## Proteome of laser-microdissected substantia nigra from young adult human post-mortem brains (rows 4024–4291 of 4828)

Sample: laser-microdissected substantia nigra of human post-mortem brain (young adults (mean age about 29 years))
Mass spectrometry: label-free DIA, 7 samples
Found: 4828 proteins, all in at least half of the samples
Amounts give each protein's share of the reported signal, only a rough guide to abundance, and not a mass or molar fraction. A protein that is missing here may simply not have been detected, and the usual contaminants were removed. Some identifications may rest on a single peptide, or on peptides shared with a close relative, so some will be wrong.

symbol,protein name,amount (ppm),seen in
CPPED1,Serine/threonine-protein phosphatase CPPED1,6.9,7/7
EPHB2,Ephrin type-B receptor 2,6.9,7/7
GIMAP4,GTPase IMAP family member 4,6.9,5/7
MORC3,MORC family CW-type zinc finger protein 3,6.9,6/7
MGAT3,"Beta-1,4-mannosyl-glycoprotein 4-beta-N-acetylglucosaminyltransferase",6.9,5/7
SRSF11,Serine/arginine-rich splicing factor 11,6.9,7/7
LMAN2L,VIP36-like protein,6.9,7/7
NLN,"Neurolysin, mitochondrial",6.9,7/7
SPARCL1,SPARC-like protein 1,6.9,7/7
SF3A1,Splicing factor 3A subunit 1,6.9,7/7
SMAD2,Mothers against decapentaplegic homolog 2,6.9,7/7
ORM2,Alpha-1-acid glycoprotein 2,6.8,6/7
ADIRF,Adipogenesis regulatory factor,6.8,6/7
PTP4A2,Protein tyrosine phosphatase type IVA 2,6.8,7/7
BMPR2,Bone morphogenetic protein receptor type-2,6.8,6/7
RALBP1,RalA-binding protein 1,6.8,6/7
GOLGA2,Golgin subfamily A member 2,6.8,7/7
LPP,Lipoma-preferred partner,6.8,7/7
ALDH16A1,Aldehyde dehydrogenase family 16 member A1,6.8,7/7
MTMR9,Myotubularin-related protein 9,6.8,6/7
FBP1,"Fructose-1,6-bisphosphatase 1",6.8,6/7
C4BPA,C4b-binding protein alpha chain,6.8,6/7
VTI1B,Vesicle transport through interaction with t-SNAREs homolog 1B,6.8,7/7
PIPOX,Peroxisomal sarcosine oxidase,6.8,7/7
MAVS,Mitochondrial antiviral-signaling protein,6.8,6/7
SARNP,SAP domain-containing ribonucleoprotein,6.8,7/7
SCOC,Short coiled-coil protein,6.7,6/7
TMPPE,Transmembrane protein with metallophosphoesterase domain,6.7,6/7
PRRC2C,Protein PRRC2C,6.7,7/7
F3,Tissue factor,6.7,7/7
STRN4,Striatin-4,6.7,7/7
SPRYD7,SPRY domain-containing protein 7,6.7,7/7
DENND1A,DENN domain-containing protein 1A,6.7,7/7
SPTA1,"Spectrin alpha chain, erythrocytic 1",6.7,7/7
MON2,Protein MON2 homolog,6.7,5/7
LRRC59,Leucine-rich repeat-containing protein 59,6.7,7/7
FASTKD5,"FAST kinase domain-containing protein 5, mitochondrial",6.7,6/7
EPS8,Epidermal growth factor receptor kinase substrate 8,6.7,7/7
MRPS14,Small ribosomal subunit protein uS14m,6.7,7/7
DOCK11,Dedicator of cytokinesis protein 11,6.6,7/7
SARAF,Store-operated calcium entry-associated regulatory factor,6.6,7/7
LEMD2,LEM domain-containing protein 2,6.6,7/7
ZPR1,Zinc finger protein ZPR1,6.6,7/7
SRPRA,Signal recognition particle receptor subunit alpha,6.6,7/7
C1S,Complement C1s subcomponent,6.6,7/7
NEB,Nebulin,6.6,5/7
LBR,Delta(14)-sterol reductase LBR,6.6,7/7
HNRNPF,Heterogeneous nuclear ribonucleoprotein F,6.6,7/7
CCDC88A,Girdin,6.6,7/7
UBC,Polyubiquitin-C,6.6,5/7
RNF7,RING-box protein 2,6.6,5/7
TNS2,Tensin-2,6.6,7/7
CELF6,CUGBP Elav-like family member 6,6.6,7/7
OSBPL6,Oxysterol-binding protein-related protein 6,6.6,6/7
L3HYPDH,Trans-3-hydroxy-L-proline dehydratase,6.6,7/7
MOCS3,Adenylyltransferase and sulfurtransferase MOCS3,6.6,7/7
SH3PXD2A,SH3 and PX domain-containing protein 2A,6.5,7/7
HECTD1,E3 ubiquitin-protein ligase HECTD1,6.5,6/7
NEK9,Serine/threonine-protein kinase Nek9,6.5,7/7
PLCB3,"1-phosphatidylinositol 4,5-bisphosphate phosphodiesterase beta-3",6.5,6/7
PTPRE,Receptor-type tyrosine-protein phosphatase epsilon,6.5,6/7
SORCS2,VPS10 domain-containing receptor SorCS2,6.5,7/7
ERGIC3,Endoplasmic reticulum-Golgi intermediate compartment protein 3,6.5,6/7
MACROH2A2,Core histone macro-H2A.2,6.5,4/7
RIPOR1,Rho family-interacting cell polarization regulator 1,6.5,7/7
PRKAB2,5'-AMP-activated protein kinase subunit beta-2,6.5,6/7
UBTD2,Ubiquitin domain-containing protein 2,6.5,7/7
WWOX,WW domain-containing oxidoreductase,6.5,6/7
HCLS1,Hematopoietic lineage cell-specific protein,6.5,7/7
ABCF2,ATP-binding cassette sub-family F member 2,6.5,7/7
BTF3L4,Transcription factor BTF3 homolog 4,6.5,7/7
FAM131B,Protein FAM131B,6.5,7/7
THBS4,Thrombospondin-4,6.5,7/7
MBLAC1,Metallo-beta-lactamase domain-containing protein 1,6.5,6/7
PCSK1,Neuroendocrine convertase 1,6.5,7/7
FRY,Protein furry homolog,6.4,7/7
TPH2,Tryptophan 5-hydroxylase 2,6.4,7/7
TMEFF1,Tomoregulin-1,6.4,7/7
PIK3R2,Phosphatidylinositol 3-kinase regulatory subunit beta,6.4,7/7
TMEM143,Transmembrane protein 143,6.4,7/7
PPM1L,Protein phosphatase 1L,6.4,7/7
NPDC1,Neural proliferation differentiation and control protein 1,6.4,7/7
QPCTL,Glutaminyl-peptide cyclotransferase-like protein,6.4,6/7
MT-ND3,NADH-ubiquinone oxidoreductase chain 3,6.4,7/7
GNB4,Guanine nucleotide-binding protein subunit beta-4,6.4,7/7
DDX42,ATP-dependent RNA helicase DDX42,6.4,7/7
EHD4,EH domain-containing protein 4,6.4,6/7
SLC41A3,Solute carrier family 41 member 3,6.4,7/7
DBNDD1,Dysbindin domain-containing protein 1,6.4,7/7
PPFIA4,Liprin-alpha-4,6.3,7/7
KCNC3,Voltage-gated potassium channel KCNC3,6.3,5/7
LMBRD1,Lysosomal cobalamin transport escort protein LMBD1,6.3,7/7
ERAP1,Endoplasmic reticulum aminopeptidase 1,6.3,7/7
PLPPR4,Phospholipid phosphatase-related protein type 4,6.3,7/7
DOCK7,Dedicator of cytokinesis protein 7,6.3,7/7
NPEPL1,Probable aminopeptidase NPEPL1,6.2,7/7
UBE4B,Ubiquitin conjugation factor E4 B,6.2,6/7
PGBD5,PiggyBac transposable element-derived protein 5,6.2,7/7
MTRES1,Mitochondrial transcription rescue factor 1,6.2,7/7
EPS8L2,Epidermal growth factor receptor kinase substrate 8-like protein 2,6.2,6/7
YIPF4,Protein YIPF4,6.2,6/7
BTN3A3,Butyrophilin subfamily 3 member A3,6.2,6/7
LIMS1,LIM and senescent cell antigen-like-containing domain protein 1,6.2,7/7
CAMLG,Guided entry of tail-anchored proteins factor CAMLG,6.2,7/7
CERT1,Ceramide transfer protein,6.2,7/7
H1-0,Histone H1.0,6.2,7/7
POFUT1,GDP-fucose protein O-fucosyltransferase 1,6.1,7/7
RANBP2,E3 SUMO-protein ligase RanBP2,6.1,7/7
FCGBP,IgGFc-binding protein,6.1,6/7
SERPING1,Plasma protease C1 inhibitor,6.1,6/7
UBXN4,UBX domain-containing protein 4,6.1,7/7
AAMP,Angio-associated migratory cell protein,6.1,7/7
MIX23,Protein MIX23,6.1,7/7
AGO3,Protein argonaute-3,6.1,6/7
RBKS,Ribokinase,6.1,7/7
TUBGCP3,Gamma-tubulin complex component 3,6,6/7
TMEFF2,Tomoregulin-2,6,7/7
CPD,Carboxypeptidase D,6,7/7
CAB39L,Calcium-binding protein 39-like,6,7/7
CCDC47,PAT complex subunit CCDC47,6,7/7
YTHDF3,YTH domain-containing family protein 3,5.9,5/7
HTRA1,Serine protease HTRA1,5.9,7/7
SPRED1,"Sprouty-related, EVH1 domain-containing protein 1",5.9,6/7
RIMOC1,RAB7A-interacting MON1-CCZ1 complex subunit 1,5.9,7/7
DHTKD1,2-oxoadipate dehydrogenase complex component E1,5.9,7/7
C2orf69,Mitochondrial protein C2orf69,5.9,7/7
MAGI1,"Membrane-associated guanylate kinase, WW and PDZ domain-containing protein 1",5.9,7/7
PRRC1,Protein PRRC1,5.8,7/7
GET4,Golgi to ER traffic protein 4 homolog,5.8,7/7
ACBD5,Acyl-CoA-binding domain-containing protein 5,5.8,7/7
PCYT1A,Choline-phosphate cytidylyltransferase A,5.8,7/7
KSR1,Kinase suppressor of Ras 1,5.8,6/7
NF2,Merlin,5.8,6/7
ELAPOR1,Endosome/lysosome-associated apoptosis and autophagy regulator 1,5.8,5/7
ZDHHC5,Palmitoyltransferase ZDHHC5,5.8,7/7
SC5D,Lathosterol oxidase,5.8,6/7
HSPA13,Heat shock 70 kDa protein 13,5.8,7/7
CAVIN2,Caveolae-associated protein 2,5.8,7/7
RAB15,Ras-related protein Rab-15,5.8,7/7
MUCL1,Mucin-like protein 1,5.7,4/7
ABCA8,ABC-type organic anion transporter ABCA8,5.7,7/7
MMS19,MMS19 nucleotide excision repair protein homolog,5.7,7/7
CHERP,Calcium homeostasis endoplasmic reticulum protein,5.7,6/7
ZFP62,Zinc finger protein 62 homolog,5.7,6/7
PEX19,Peroxisomal biogenesis factor 19,5.7,7/7
KCNA1,Potassium voltage-gated channel subfamily A member 1,5.7,7/7
G3BP1,Ras GTPase-activating protein-binding protein 1,5.7,6/7
SCNN1A,Epithelial sodium channel subunit alpha,5.7,7/7
TBC1D13,TBC1 domain family member 13,5.7,7/7
MPRIP,Myosin phosphatase Rho-interacting protein,5.7,7/7
BLMH,Bleomycin hydrolase,5.7,6/7
ASPHD2,Aspartate beta-hydroxylase domain-containing protein 2,5.7,7/7
FAM8A1,Protein FAM8A1,5.7,5/7
TMEM151A,Transmembrane protein 151A,5.7,6/7
TBC1D7,TBC1 domain family member 7,5.7,7/7
FBLN1,Fibulin-1,5.7,7/7
RNF13,E3 ubiquitin-protein ligase RNF13,5.6,7/7
CBL,E3 ubiquitin-protein ligase CBL,5.6,7/7
STAT2,Signal transducer and activator of transcription 2,5.6,6/7
TAP1,Antigen peptide transporter 1,5.6,7/7
TRNT1,"CCA tRNA nucleotidyltransferase 1, mitochondrial",5.6,7/7
CELF1,CUGBP Elav-like family member 1,5.6,6/7
UBE2Q1,Ubiquitin-conjugating enzyme E2 Q1,5.6,6/7
UVRAG,UV radiation resistance-associated gene protein,5.6,6/7
A1BG,Alpha-1B-glycoprotein,5.6,7/7
OXA1L,Mitochondrial inner membrane protein OXA1L,5.6,7/7
UQCC5,Ubiquinol-cytochrome c reductase complex assembly factor 5,5.6,6/7
SDHC,"Succinate dehydrogenase cytochrome b560 subunit, mitochondrial",5.5,5/7
FAM107B,Protein FAM107B,5.5,7/7
BNIP3,BCL2/adenovirus E1B 19 kDa protein-interacting protein 3,5.5,7/7
ARF5,ADP-ribosylation factor 5,5.5,7/7
STRIP2,Striatin-interacting protein 2,5.5,7/7
EPPK1,Epiplakin,5.5,7/7
ATG5,Autophagy protein 5,5.5,6/7
INPP5J,"Phosphatidylinositol 4,5-bisphosphate 5-phosphatase A",5.5,7/7
KCNIP4,Kv channel-interacting protein 4,5.5,6/7
PPP1R9A,Neurabin-1,5.5,7/7
AKAP1,"A-kinase anchor protein 1, mitochondrial",5.5,7/7
KIAA0319L,Dyslexia-associated protein KIAA0319-like protein,5.5,6/7
GDPGP1,GDP-D-glucose phosphorylase 1,5.5,4/7
ULK3,Serine/threonine-protein kinase ULK3,5.4,6/7
VPS28,Vacuolar protein sorting-associated protein 28 homolog,5.4,6/7
TEX2,Testis-expressed protein 2,5.4,7/7
LZIC,Protein LZIC,5.4,7/7
FPGT,Fucose-1-phosphate guanylyltransferase,5.4,7/7
KCTD17,BTB/POZ domain-containing protein KCTD17,5.4,6/7
IFIT5,Interferon-induced protein with tetratricopeptide repeats 5,5.4,6/7
SURF4,Surfeit locus protein 4,5.4,6/7
HMGN4,High mobility group nucleosome-binding domain-containing protein 4,5.4,6/7
ITPR2,"Inositol 1,4,5-trisphosphate-gated calcium channel ITPR2",5.4,6/7
BZW2,eIF5-mimic protein 1,5.4,6/7
CARMIL1,F-actin-uncapping protein LRRC16A,5.4,7/7
PITPNM2,Membrane-associated phosphatidylinositol transfer protein 2,5.3,6/7
ITIH1,Inter-alpha-trypsin inhibitor heavy chain H1,5.3,6/7
PIN4,Peptidyl-prolyl cis-trans isomerase NIMA-interacting 4,5.3,7/7
FBXO44,F-box only protein 44,5.3,7/7
PDP1,"[Pyruvate dehydrogenase [acetyl-transferring]]-phosphatase 1, mitochondrial",5.3,7/7
NCBP1,Nuclear cap-binding protein subunit 1,5.3,6/7
WDR81,WD repeat-containing protein 81,5.3,7/7
SCYL2,SCY1-like protein 2,5.3,6/7
RINT1,RAD50-interacting protein 1,5.3,6/7
USP20,Ubiquitin carboxyl-terminal hydrolase 20,5.3,6/7
FAIM2,Protein lifeguard 2,5.3,7/7
LGALS8,Galectin-8,5.3,7/7
ATRN,Attractin,5.2,7/7
ADCK5,Uncharacterized aarF domain-containing protein kinase 5,5.2,6/7
LSM8,U6 snRNA-associated Sm-like protein LSm8,5.2,6/7
EIF2B2,Translation initiation factor eIF2B subunit beta,5.2,7/7
ARG1,Arginase-1,5.2,6/7
FIG4,Polyphosphoinositide phosphatase,5.2,7/7
ELOVL1,Very long chain fatty acid elongase 1,5.2,7/7
GAMT,Guanidinoacetate N-methyltransferase,5.1,6/7
KIAA0930,Uncharacterized protein KIAA0930,5.1,7/7
CHCHD4,Mitochondrial intermembrane space import and assembly protein 40,5.1,7/7
DNAJC8,DnaJ homolog subfamily C member 8,5.1,5/7
IPO9,Importin-9,5.1,7/7
KMT2A,Histone-lysine N-methyltransferase 2A,5.1,7/7
LUZP1,Leucine zipper protein 1,5.1,7/7
WSB2,WD repeat and SOCS box-containing protein 2,5.1,7/7
TP53I3,Quinone oxidoreductase PIG3,5.1,6/7
CYP7B1,Cytochrome P450 7B1,5.1,7/7
RNMT,mRNA cap guanine-N(7) methyltransferase,5.1,6/7
TOP2B,DNA topoisomerase 2-beta,5.1,6/7
DES,Desmin,5.1,7/7
NSMF,NMDA receptor synaptonuclear signaling and neuronal migration factor,5.1,6/7
SRPX,Sushi repeat-containing protein SRPX,5.1,7/7
MYO1B,Unconventional myosin-Ib,5,5/7
THRAP3,Thyroid hormone receptor-associated protein 3,5,7/7
PLIN4,Perilipin-4,5,5/7
DENND5B,DENN domain-containing protein 5B,5,7/7
KIAA1671,Uncharacterized protein KIAA1671,5,7/7
SHANK1,SH3 and multiple ankyrin repeat domains protein 1,5,6/7
BSPRY,B box and SPRY domain-containing protein,5,7/7
HIGD2A,"HIG1 domain family member 2A, mitochondrial",5,7/7
ATP2A1,Sarcoplasmic/endoplasmic reticulum calcium ATPase 1,5,7/7
GJC2,Gap junction gamma-2 protein,5,7/7
CTIF,CBP80/20-dependent translation initiation factor,5,7/7
AP5M1,AP-5 complex subunit mu-1,5,6/7
S100A4,Protein S100-A4,5,5/7
GPN1,GPN-loop GTPase 1,5,6/7
PCNA,Proliferating cell nuclear antigen,5,7/7
KCNQ5,Potassium voltage-gated channel subfamily KQT member 5,5,7/7
CAB39,Calcium-binding protein 39,5,7/7
HMGN3,High mobility group nucleosome-binding domain-containing protein 3,4.9,7/7
F11R,Junctional adhesion molecule A,4.9,7/7
ITCH,E3 ubiquitin-protein ligase Itchy homolog,4.9,7/7
MTMR7,Phosphatidylinositol-3-phosphate phosphatase MTMR7,4.9,6/7
PTP4A1,Protein tyrosine phosphatase type IVA 1,4.9,5/7
UBE2J1,Ubiquitin-conjugating enzyme E2 J1,4.9,7/7
IFT25,Intraflagellar transport protein 25 homolog,4.9,5/7
RGS10,Regulator of G-protein signaling 10,4.9,7/7
MAP4K4,Mitogen-activated protein kinase kinase kinase kinase 4,4.9,5/7
SLC17A5,Sialin,4.9,7/7
SUN2,SUN domain-containing protein 2,4.9,7/7
ATP6V0C,V-type proton ATPase 16 kDa proteolipid subunit c,4.9,7/7
LGALS9,Galectin-9,4.8,6/7
KPNA3,Importin subunit alpha-4,4.8,6/7
MAGED2,Melanoma-associated antigen D2,4.8,7/7
IL1RAP,Interleukin-1 receptor accessory protein,4.8,6/7
UBE2F,NEDD8-conjugating enzyme UBE2F,4.8,6/7
PRRC2A,Protein PRRC2A,4.8,7/7
SORBS3,Vinexin,4.8,6/7
GLYR1,Cytokine-like nuclear factor N-PAC,4.8,6/7
TMA7,Translation machinery-associated protein 7,4.8,7/7
RIMS2,Regulating synaptic membrane exocytosis protein 2,4.8,7/7
NTRK3,NT-3 growth factor receptor,4.8,7/7
DOCK10,Dedicator of cytokinesis protein 10,4.8,7/7
C2orf72,Uncharacterized protein C2orf72,4.8,6/7